## Rattus norvegicus Tprn, Taperin

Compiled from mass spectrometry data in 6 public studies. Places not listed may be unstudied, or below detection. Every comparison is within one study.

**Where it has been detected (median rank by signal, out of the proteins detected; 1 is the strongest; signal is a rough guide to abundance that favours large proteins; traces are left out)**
  frontal cortex | no. 1400 of 4800 (1 study)
  spermatids | no. 1600 of 4200 (1 study)
  spermatocytes | no. 2100 of 4300 (1 study)
  testis | no. 3700 of 5600 (1 study)
  kidney tubules | no. 4100 of 5900 (1 study)
  kidney | no. 5000 of 7600 (2 studies, 5000 to 5100)